## Proteins co-immunoprecipitated with inceptor from adult mouse testis

Inceptor, the insulin inhibitory receptor encoded by Elapor1, is a single-pass transmembrane protein that resembles the mannose-6-phosphate receptors. It sits on vesicles between the Golgi and the forming acrosome in early spermatids, and males lacking it are infertile because their acrosomes are malformed. Here, whole testis lysates from adult wild-type mice were immunoprecipitated with an anti-inceptor antibody or with an isotype-matched control antibody, to find proteins that bind inceptor.

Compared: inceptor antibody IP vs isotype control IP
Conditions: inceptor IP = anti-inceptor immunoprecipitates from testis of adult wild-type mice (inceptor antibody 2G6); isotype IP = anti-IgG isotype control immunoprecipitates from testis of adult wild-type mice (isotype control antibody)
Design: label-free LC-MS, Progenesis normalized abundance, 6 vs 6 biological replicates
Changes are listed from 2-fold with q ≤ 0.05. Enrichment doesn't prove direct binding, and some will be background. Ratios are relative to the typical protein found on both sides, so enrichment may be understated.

Of 1109 proteins tested, 53 were enriched.

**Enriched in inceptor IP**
Snx3 (Sorting nexin-3) [O70492]  59-fold
Map1a (Microtubule-associated protein 1A) [Q9QYR6]  41-fold
Stx7 (Syntaxin-7) [O70439]  29-fold
Msn/Ezr (Moesin) [P26041]  28-fold
Kiaa0753 (Protein moonraker) [Q6A000]  26-fold
Pgm1/Pgm5 (Phosphoglucomutase-1) [Q9D0F9]  24-fold
Syn1 (Synapsin-1) [O88935]  13-fold
Septin6 (Septin-6) [Q9R1T4]  13-fold
Hdgfl3 (Hepatoma-derived growth factor-related protein 3) [Q9JMG7]  12-fold
Pafah1b1 (Platelet-activating factor acetylhydrolase IB subunit beta) [P63005]  10-fold
Dctn1 (Dynactin subunit 1) [O08788]  10-fold
Tax1bp1 (Tax1-binding protein 1 homolog) [Q3UKC1]  9.6-fold
Elapor1 (Endosome/lysosome-associated apoptosis and autophagy regulator 1) [A2AFS3]  9.4-fold
Nucks1 (Nuclear ubiquitous casein and cyclin-dependent kinase substrate 1) [Q80XU3]  9-fold
Otub1 (Ubiquitin thioesterase OTUB1) [Q7TQI3]  9-fold
Slc25a11 (Mitochondrial 2-oxoglutarate/malate carrier protein) [Q9CR62]  8.9-fold
Klc1 (Kinesin light chain 1) [O88447]  8.4-fold
Hnrnpdl (Heterogeneous nuclear ribonucleoprotein D-like) [Q9Z130]  8.3-fold
Ina (Alpha-internexin) [P46660]  7.9-fold
Psmd12 (26S proteasome non-ATPase regulatory subunit 12) [Q9D8W5]  7.8-fold
Immt (MICOS complex subunit Mic60) [Q8CAQ8]  6.2-fold
Appl1 (DCC-interacting protein 13-alpha) [Q8K3H0]  6.2-fold
Arf3/Arf2 (ADP-ribosylation factor 3) [P61205]  6.2-fold
Uqcrfs1 (Cytochrome b-c1 complex subunit Rieske, mitochondrial) [Q9CR68]  5.9-fold
Amph/Bin2 (Amphiphysin) [Q7TQF7]  5.5-fold
Cadps (Calcium-dependent secretion activator 1) [Q80TJ1]  5.4-fold
Prdx3 (Thioredoxin-dependent peroxide reductase, mitochondrial) [P20108]  5.2-fold
Hprt1 (Hypoxanthine-guanine phosphoribosyltransferase) [P00493]  4.9-fold
Pygl (Glycogen phosphorylase, liver form) [Q9ET01]  4.1-fold
Tubb2a (Tubulin beta-2A chain) [Q7TMM9]  4.1-fold
Snap25/Snap23 (Synaptosomal-associated protein 25) [P60879]  4-fold
Scamp1 (Secretory carrier-associated membrane protein 1) [Q8K021]  3.8-fold
Impdh1 (Inosine-5'-monophosphate dehydrogenase 1) [P50096]  3.8-fold
Nptn (Neuroplastin) [P97300]  3.7-fold
Prdx6 (Peroxiredoxin-6) [O08709]  3.6-fold
Nme2/Nme1 (Nucleoside diphosphate kinase B) [Q01768]  3.6-fold
Sptbn1 (Spectrin beta chain, non-erythrocytic 1) [Q62261]  3.6-fold
Erlin2/Erlin1 (Erlin-2) [Q8BFZ9]  3.5-fold
Rab3a/Rab3d (Ras-related protein Rab-3A) [P63011]  3.4-fold
Lmna (Prelamin-A/C) [P48678]  3.3-fold
Rlbp1 (Retinaldehyde-binding protein 1) [Q9Z275]  3.3-fold
Uba1/Uba1y (Ubiquitin-like modifier-activating enzyme 1) [Q02053]  3.2-fold
Cs (Citrate synthase, mitochondrial) [Q9CZU6]  3.2-fold
Atp1a1 (Sodium/potassium-transporting ATPase subunit alpha-1) [Q8VDN2]  2.9-fold
Dlst (Dihydrolipoyllysine-residue succinyltransferase component of 2-oxoglutarate dehydrogenase complex, mitochondrial) [Q9D2G2]  2.9-fold
Ppp2cb (Serine/threonine-protein phosphatase 2A catalytic subunit beta isoform) [P62715]  2.9-fold
Ube2v2/Ube2v1 (Ubiquitin-conjugating enzyme E2 variant 2) [Q9D2M8]  2.7-fold
Rpsa (Small ribosomal subunit protein uS2) [P14206]  2.7-fold
Psmd2 (26S proteasome non-ATPase regulatory subunit 2) [Q8VDM4]  2.7-fold
Cse1l (Exportin-2) [Q9ERK4]  2.7-fold
Ncl (Nucleolin) [P09405]  2.4-fold
Hk1/Hk3 (Hexokinase-1) [P17710]  2.2-fold

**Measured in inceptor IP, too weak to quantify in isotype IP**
Nudt21 (Cleavage and polyadenylation specificity factor subunit 5) [Q9CQF3]  6/6 replicates

The bait itself, listed as Elapor1, is enriched about nine-fold. Its partners include several endosomal and vesicle-trafficking proteins, among them syntaxin-7, sorting nexin-3 and amphiphysin, along with microtubule-linked proteins such as MAP1A, dynactin subunit 1 and kinesin light chain 1, which fits a role in moving Golgi-derived vesicles. Because the lysate is whole testis, partners may come from any cell type and may bind indirectly; some mitochondrial proteins in the list, such as Mic60 and peroxiredoxin-3, may reflect nonspecific carry-over.